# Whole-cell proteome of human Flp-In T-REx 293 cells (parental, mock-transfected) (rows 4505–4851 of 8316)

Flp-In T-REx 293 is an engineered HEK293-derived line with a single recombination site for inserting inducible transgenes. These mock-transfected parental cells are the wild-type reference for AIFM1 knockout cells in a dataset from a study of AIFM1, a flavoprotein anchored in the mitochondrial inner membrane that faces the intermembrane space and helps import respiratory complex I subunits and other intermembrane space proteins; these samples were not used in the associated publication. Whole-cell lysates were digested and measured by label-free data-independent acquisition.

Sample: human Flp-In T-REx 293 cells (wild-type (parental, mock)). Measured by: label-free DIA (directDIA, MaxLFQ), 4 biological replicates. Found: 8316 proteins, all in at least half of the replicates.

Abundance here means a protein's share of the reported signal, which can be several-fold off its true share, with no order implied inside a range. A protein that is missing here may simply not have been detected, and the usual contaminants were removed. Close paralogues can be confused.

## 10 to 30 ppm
A-kinase anchor protein 13 (AKAP13); Ankyrin repeat and SAM domain-containing protein 1A (ANKS1A); Cyclic AMP-dependent transcription factor ATF-3 (ATF3); Polyamine-transporting ATPase 13A2 (ATP13A2); ATR-interacting protein (ATRIP); BCAS3 microtubule associated cell migration factor (BCAS3); Caspase-6 (CASP6); Coiled-coil domain-containing protein 91 (CCDC91); Carbohydrate sulfotransferase 14 (CHST14); COX assembly mitochondrial protein 2 homolog (CMC2); CCR4-NOT transcription complex subunit 8 (CNOT8); CTTNBP2 N-terminal-like protein (CTTNBP2NL); DnaJ homolog subfamily C member 13 (DNAJC13); Dedicator of cytokinesis protein 1 (DOCK1); tRNA-dihydrouridine(20) synthase [NAD(P)+]-like (DUS2); Protein phosphatase EYA4 (EYA4); Four and a half LIM domains protein 2 (FHL2); GAS2-like protein 3 (GAS2L3); GRIP and coiled-coil domain-containing protein 1 (GCC1); Protein deacetylase HDAC6 (HDAC6); HIRA-interacting protein 3 (HIRIP3); Integrator complex subunit 8 (INTS8).
Iron-sulfur cluster assembly enzyme ISCU (ISCU); Lysine-specific demethylase 5C (KDM5C); Protein KRI1 homolog (KRI1); Multiple epidermal growth factor-like domains protein 8 (MEGF8); Mitochondrial dynamics protein MIEF1 (MIEF1); NADH-ubiquinone oxidoreductase chain 5 (MT-ND5); Mitochondrial ribosome-associated GTPase 1 (MTG1); Mitochondrial transcription rescue factor 1 (MTRES1); Mevalonate kinase (MVK); H/ACA ribonucleoprotein complex non-core subunit NAF1 (NAF1); Protein NATD1 (NATD1); NADH dehydrogenase [ubiquinone] 1 beta subcomplex subunit 9 (NDUFB9); Deaminated glutathione amidase (NIT1); Oxidized purine nucleoside triphosphate hydrolase (NUDT1); 6-phosphogluconolactonase (PGLS); Type 1 phosphatidylinositol 4,5-bisphosphate 4-phosphatase (PIP4P1); Serum paraoxonase/arylesterase 2 (PON2); Serine/threonine-protein phosphatase 4 regulatory subunit 1 (PPP4R1); Ras-related protein Rab-27A (RAB27A); Ral GTPase-activating protein subunit alpha-2 (RALGAPA2); Receptor expression-enhancing protein 2 (REEP2); Ribosomal oxygenase 2 (RIOX2).
Putative RNA polymerase II subunit B1 CTD phosphatase RPAP2 (RPAP2); Retinoic acid receptor RXR-beta (RXRB); Secernin-2 (SCRN2); Shugoshin 2 (SGO2); Telomerase-binding protein EST1A (SMG6); Serine/arginine-rich splicing factor 7 (SRSF7); Single-stranded DNA-binding protein 2 (SSBP2); TATA box-binding protein-associated factor RNA polymerase I subunit C (TAF1C); TATA box-binding protein-like 1 (TBPL1); Transcription factor 12 (TCF12); Teneurin-3 (TENM3); TLC domain-containing protein 4 (TLCD4); Transmembrane protein 131-like (TMEM131L); E3 ubiquitin-protein ligase XIAP (XIAP); Zinc finger and BTB domain-containing protein 12 (ZBTB12); Zinc finger and SCAN domain-containing protein 25 (ZSCAN25).

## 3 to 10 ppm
Protein AAR2 homolog (AAR2); Costars family protein ABRACL (ABRACL); Acyl-CoA-binding domain-containing protein 6 (ACBD6); A disintegrin and metalloproteinase with thrombospondin motifs 1 (ADAMTS1); Probable inactive tRNA-specific adenosine deaminase-like protein 3 (ADAT3); ATPase family gene 2 protein homolog B (AFG2B); Arf-GAP with GTPase, ANK repeat and PH domain-containing protein 1 (AGAP1); Angiogenic factor with G patch and FHA domains 1 (AGGF1); Ferroptosis suppressor protein 1 (AIFM2); Adenylate kinase 2, mitochondrial (AK2); Proline-rich AKT1 substrate 1 (AKT1S1); 5-aminolevulinate synthase, non-specific, mitochondrial (ALAS1); Activating molecule in BECN1-regulated autophagy protein 1 (AMBRA1); Ankyrin repeat domain-containing protein 11 (ANKRD11); Ankyrin repeat domain-containing protein 13A (ANKRD13A); Annexin A3 (ANXA3); ADP-ribosylation factor GTPase-activating protein 3 (ARFGAP3); Rho GTPase-activating protein 18 (ARHGAP18); Rho GTPase-activating protein 19 (ARHGAP19); AT-rich interactive domain-containing protein 5B (ARID5B); E3 ubiquitin-protein ligase ARIH2 (ARIH2); ADP-ribosylation factor-like protein 15 (ARL15); Actin-related protein 2/3 complex subunit 3 (ARPC3); Ankyrin repeat and SOCS box protein 3 (ASB3); Bridge-like lipid transfer protein family member 2 (BLTP2); Bisphosphoglycerate mutase (BPGM); F-actin-capping protein subunit alpha-2 (CAPZA2); Capping protein, Arp2/3 and myosin-I linker protein 2 (CARMIL2).
Carnosine N-methyltransferase (CARNMT1); E3 ubiquitin-protein ligase CBL (CBL); Coiled-coil domain-containing protein 12 (CCDC12); Coiled-coil domain-containing protein 138 (CCDC138); Cdc42 effector protein 1 (CDC42EP1); Cerebellar degeneration-related protein 2 (CDR2); CCAAT/enhancer-binding protein alpha (CEBPA); Centromere protein K (CENPK); Centromere protein Q (CENPQ); Centrosomal protein of 97 kDa (CEP97); Ceramide synthase 2 (CERS2); Choline dehydrogenase, mitochondrial (CHDH); Serine/threonine-protein kinase Chk2 (CHEK2); Choline kinase alpha (CHKA); Charged multivesicular body protein 4a (CHMP4A); Circadian locomoter output cycles protein kaput (CLOCK); CCR4-NOT transcription complex subunit 6-like (CNOT6L); Conserved oligomeric Golgi complex subunit 6 (COG6); Conserved oligomeric Golgi complex subunit 7 (COG7); Collagen alpha-1(XII) chain (COL12A1); COMM domain-containing protein 10 (COMMD10); COMM domain-containing protein 3 (COMMD3); Catechol O-methyltransferase (COMT); CREB-regulated transcription coactivator 2 (CRTC2); Centrosome and spindle pole-associated protein 1 (CSPP1); Cystathionine gamma-lyase (CTH); Cullin-5 (CUL5); CWF19-like protein 2 (CWF19L2).
D-2-hydroxyglutarate dehydrogenase, mitochondrial (D2HGDH); Disheveled-associated activator of morphogenesis 1 (DAAM1); Disabled homolog 2 (DAB2); Death-associated protein kinase 1 (DAPK1); DDB1- and CUL4-associated factor 11 (DCAF11); DDB1- and CUL4-associated factor 4 (DCAF4); DDB1- and CUL4-associated factor 6 (DCAF6); C-myc promoter-binding protein (DENND4A); Divergent protein kinase domain 1A (DIPK1A); GTP-binding protein Di-Ras1 (DIRAS1); ATP synthase subunit s, mitochondrial (DMAC2L); Dystrophin (DMD); DNA replication ATP-dependent helicase/nuclease DNA2 (DNA2); Dynein axonemal assembly factor 10 (DNAAF10); Dedicator of cytokinesis protein 11 (DOCK11); Zinc finger protein neuro-d4 (DPF1); Denticleless protein homolog (DTL); Transcription factor E2F4 (E2F4); ELL-associated factor 1 (EAF1); EGF-like repeat and discoidin I-like domain-containing protein 3 (EDIL3); Endonuclease/exonuclease/phosphatase family domain-containing protein 1 (EEPD1); Etoposide-induced protein 2.4 homolog (EI24); Histone acetyltransferase p300 (EP300); Ephrin type-A receptor 4 (EPHA4); Receptor tyrosine-protein kinase erbB-4 (ERBB4); DNA excision repair protein ERCC-1 (ERCC1); Glutamate-rich protein 1 (ERICH1); Exocyst complex component 6B (EXOC6B).
Exostosin-like 3 (EXTL3); Protein FAM162A (FAM162A); Protein FAM204A (FAM204A); Protein FAM83D (FAM83D); F-box only protein 11 (FBXO11); F-box only protein 17 (FBXO17); F-box only protein 42 (FBXO42); F-box/WD repeat-containing protein 8 (FBXW8); IgG receptor FcRn large subunit p51 (FCGRT); F-BAR domain only protein 2 (FCHO2); Peptidyl-prolyl cis-trans isomerase FKBP14 (FKBP14); Polypeptide N-acetylgalactosaminyltransferase 14 (GALNT14); GDP-L-fucose synthase (GFUS); ADP-ribosylation factor-binding protein GGA2 (GGA2); Glucocorticoid modulatory element-binding protein 1 (GMEB1); Guanine nucleotide-binding protein G(o) subunit alpha (GNAO1); Glypican-3 (GPC3); Beta-glucuronidase (GUSB); Probable E3 ubiquitin-protein ligase HECTD4 (HECTD4); DNA helicase B (HELB); Heparan-alpha-glucosaminide N-acetyltransferase (HGSNAT); Porphobilinogen deaminase (HMBS); Homeobox protein Hox-D8 (HOXD8); Heat shock factor protein 2 (HSF2); Huntingtin (HTT); Importin-13 (IPO13); Integrin alpha-1 (ITGA1); Integrin alpha-6 (ITGA6).
Influenza virus NS1A-binding protein (IVNS1ABP); KN motif and ankyrin repeat domain-containing protein 2 (KANK2); Lysine-specific demethylase 2B (KDM2B); Lysine-specific demethylase 3A (KDM3A); Sickle tail protein homolog (KIAA1217); Kinesin-like protein KIF1C (KIF1C); Kinesin-like protein KIF3B (KIF3B); Kelch-like protein 11 (KLHL11); Lipid droplet-associated hydrolase (LDAH); LIM domain-binding protein 1 (LDB1); Low density lipoprotein receptor adapter protein 1 (LDLRAP1); Protein lin-54 homolog (LIN54); Protein lin-7 homolog A (LIN7A); LON peptidase N-terminal domain and RING finger protein 2 (LONRF2); Lysophospholipid acyltransferase LPCAT4 (LPCAT4); Leucine-rich repeat and calponin homology domain-containing protein 2 (LRCH2); Volume-regulated anion channel subunit LRRC8D (LRRC8D); Leucine zipper putative tumor suppressor 2 (LZTS2); Mannosyl-oligosaccharide 1,2-alpha-mannosidase IB (MAN1A2); Glycoprotein endo-alpha-1,2-mannosidase (MANEA); Mitogen-activated protein kinase 13 (MAPK13); MBT domain-containing protein 1 (MBTD1); eEF1A lysine and N-terminal methyltransferase (METTL13); N(6)-adenosine-methyltransferase non-catalytic subunit METTL14 (METTL14); tRNA N(3)-cytidine methyltransferase METTL8, mitochondrial (METTL8); Molybdate-anion transporter (MFSD5); E3 ubiquitin-protein ligase MIB1 (MIB1); [F-actin]-monooxygenase MICAL1 (MICAL1).
Protein AF-10 (MLLT10); Malonyl-CoA decarboxylase, mitochondrial (MLYCD); Small ribosomal subunit protein uS3m (MRPS24); Myb/SANT-like DNA-binding domain-containing protein 2 (MSANTD2); Mitochondrial fission regulator 1-like (MTFR1L); Methylenetetrahydrofolate reductase (NADPH) (MTHFR); Phosphatidylinositol-3,5-bisphosphate 3-phosphatase MTMR3 (MTMR3); Microtubule-associated tumor suppressor 1 (MTUS1); Max-interacting protein 1 (MXI1); N-alpha-acetyltransferase 20 (NAA20); N-acylethanolamine-hydrolyzing acid amidase (NAAA); Nck-associated protein 5-like (NCKAP5L); Nuclear receptor coactivator 7 (NCOA7); NADH dehydrogenase [ubiquinone] 1 beta subcomplex subunit 8, mitochondrial (NDUFB8); Neurofilament light polypeptide (NEFL); Nuclear factor of activated T-cells 5 (NFAT5); Transcriptional repressor NF-X1 (NFX1); Omega-amidase NIT2 (NIT2); NLR family member X1 (NLRX1); U8 snoRNA-decapping enzyme (NUDT16); ADP-ribose glycohydrolase OARD1 (OARD1); Oxysterol-binding protein-related protein 10 (OSBPL10); Protein mono-ADP-ribosyltransferase PARP16 (PARP16); POZ-, AT hook-, and zinc finger-containing protein 1 (PATZ1); Prenylcysteine oxidase 1-like (PCYOX1L); 3-phosphoinositide-dependent protein kinase 1 (PDPK1); Peflin (PEF1); Prefoldin subunit 5 (PFDN5).
Phosphoacetylglucosamine mutase (PGM3); PHD finger protein 21A (PHF21A); Phosphorylase b kinase regulatory subunit alpha, liver isoform (PHKA2); PH domain leucine-rich repeat-containing protein phosphatase 1 (PHLPP1); PIN2/TERF1-interacting telomerase inhibitor 1 (PINX1); Serine/threonine-protein kinase N3 (PKN3); Centrosomal protein POC5 (POC5); Protection of telomeres protein 1 (POT1); Protein phosphatase 1A (PPM1A); Protein phosphatase 1B (PPM1B); Serine/threonine-protein phosphatase 6 catalytic subunit (PPP6C); Palmitoyl-protein thioesterase 1 (PPT1); PR domain zinc finger protein 10 (PRDM10); PRELI domain containing protein 3B (PRELID3B); Protein kinase C eta type (PRKCH); Proteasome subunit beta type-1 (PSMB1); Prostaglandin reductase 3 (PTGR3); Phosphatidylglycerophosphatase and protein-tyrosine phosphatase 1 (PTPMT1); Rab-3A-interacting protein (RAB3IP); Rab GTPase-activating protein 1-like (RABGAP1L); DNA repair and recombination protein RAD54-like (RAD54L); Rap guanine nucleotide exchange factor 6 (RAPGEF6); RNA-binding protein 41 (RBM41); RCC1-like G exchanging factor-like protein (RCC1L); DNA-binding protein RFX5 (RFX5); Regulator of G-protein signaling 10 (RGS10); Mitochondrial Rho GTPase 1 (RHOT1); Chaperone Ric-8B (RIC8B).
Receptor-interacting serine/threonine-protein kinase 2 (RIPK2); E3 ubiquitin-protein ligase RNF138 (RNF138); E3 ubiquitin-protein ligase RNF169 (RNF169); E3 ubiquitin-protein ligase RNF187 (RNF187); Ribosomal protein eS27-like (RPS27L); Ribosomal protein S6 kinase alpha-4 (RPS6KA4); Ribosomal protein S6 kinase alpha-5 (RPS6KA5); Ribosomal protein S6 kinase beta-1 (RPS6KB1); Ribosomal protein S6 kinase beta-2 (RPS6KB2); Radical S-adenosyl methionine domain-containing protein 1, mitochondrial (RSAD1); Serine/Arginine-related protein 53 (RSRC1); Protein RUFY3 (RUFY3); Sex comb on midleg-like protein 1 (SCML1); Sodium channel modifier 1 (SCNM1); Protein transport protein Sec24A (SEC24A); Protein transport protein Sec24D (SEC24D); Sentrin-specific protease 5 (SENP5); Sentrin-specific protease 6 (SENP6); Histone-lysine N-methyltransferase SETMAR (SETMAR); Epsilon-sarcoglycan (SGCE); Shugoshin 1 (SGO1); Sedoheptulokinase (SHPK); Signal-induced proliferation-associated 1-like protein 2 (SIPA1L2); NAD-dependent protein deacylase sirtuin-6 (SIRT6); Superkiller complex protein 8 (SKIC8); Sodium-dependent phosphate transporter 2 (SLC20A2); Solute carrier family 25 member 16 (SLC25A16); Proton-coupled zinc antiporter SLC30A5 (SLC30A5).
Choline transporter-like protein 1 (SLC44A1); Sodium/hydrogen exchanger 1 (SLC9A1); Mothers against decapentaplegic homolog 4 (SMAD4); U11/U12 small nuclear ribonucleoprotein 35 kDa protein (SNRNP35); Small nuclear ribonucleoprotein Sm D1 (SNRPD1); Small nuclear ribonucleoprotein F (SNRPF); Sortilin-related receptor (SORL1); Kunitz-type protease inhibitor 2 (SPINT2); Speckle-type POZ protein (SPOP); Protein sprouty homolog 1 (SPRY1); Serine/arginine repetitive matrix protein 1 (SRRM1); Serine/threonine-protein kinase 25 (STK25); Serine/threonine-protein kinase 38-like (STK38L); Striatin-interacting protein 1 (STRIP1); Syntaxin-16 (STX16); Syntaxin-18 (STX18); Syntaxin-2 (STX2); Syntaxin-3 (STX3); SUN domain-containing ossification factor (SUCO); Surfeit locus protein 2 (SURF2); Synaptojanin-1 (SYNJ1); Transcription initiation factor TFIID subunit 2 (TAF2); T-box transcription factor TBX18 (TBX18); Fructose-2,6-bisphosphatase TIGAR (TIGAR); Mitochondrial import inner membrane translocase subunit Tim17-B (TIMM17B); Serine/threonine-protein kinase tousled-like 1 (TLK1); Transmembrane protein 126A (TMEM126A); Transmembrane and ubiquitin-like domain-containing protein 1 (TMUB1).
Tumor protein p73 (TP73); TNF receptor-associated factor 2 (TRAF2); E3 ubiquitin-protein ligase TRAF7 (TRAF7); Trafficking protein particle complex subunit 1 (TRAPPC1); Trafficking protein particle complex subunit 8 (TRAPPC8); Triple functional domain protein (TRIO); Cdc42-interacting protein 4 (TRIP10); tRNA (guanine(10)-N(2))-methyltransferase TRMT11 (TRMT11); Tetratricopeptide repeat protein 21B (TTC21B); Tetratricopeptide repeat protein 28 (TTC28); Golgi apparatus membrane protein TVP23 homolog B (TVP23B); NEDD8-activating enzyme E1 catalytic subunit (UBA3); Serine/threonine-protein kinase ULK3 (ULK3); Up-regulator of cell proliferation (URGCP); Ubiquitin carboxyl-terminal hydrolase 32 (USP32); Deubiquitinating protein VCPIP1 (VCPIP1); Spermatogenesis-defective protein 39 homolog (VIPAS39); WD repeat-containing protein 20 (WDR20); WD repeat domain phosphoinositide-interacting protein 4 (WDR45); WD repeat-containing protein 7 (WDR7); WD repeat-containing protein 81 (WDR81); Y-box-binding protein 3 (YBX3); E3 SUMO-protein ligase ZBED1 (ZBED1); Zinc finger E-box-binding homeobox 2 (ZEB2); Zinc finger protein-like 1 (ZFPL1); Zinc finger MYM-type protein 1 (ZMYM1); E3 SUMO-protein ligase ZNF451 (ZNF451); Zinc finger protein 507 (ZNF507).
Zinc finger protein 536 (ZNF536); Zinc finger protein 609 (ZNF609); Zinc finger protein 639 (ZNF639); Zinc finger protein 646 (ZNF646); Zinc finger protein 839 (ZNF839); Zinc finger and SCAN domain-containing protein 18 (ZSCAN18); Outer kinetochore KNL1 complex subunit ZWINT (ZWINT).